Sphingosine 1-phosphate receptor 5 (S1pr5), Rattus norvegicus

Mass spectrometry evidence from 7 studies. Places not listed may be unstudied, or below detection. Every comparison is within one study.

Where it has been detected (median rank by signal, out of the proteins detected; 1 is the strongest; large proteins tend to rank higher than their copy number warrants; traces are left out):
• cerebellar white matter | rank 1500 of 4900 (1 study)
• spinal cord | rank 2600 of 5500 (2 studies, 1800 to 3300)
• brain | rank 3200 of 5500 (2 studies, 1900 to 4500)
• hippocampus | rank 5700 of 8900 (2 studies, 4800 to 6600)

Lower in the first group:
• NHE6 knockout vs wild type [hippocampus of 8.5-month-old male rats]: 2.1x (n=7)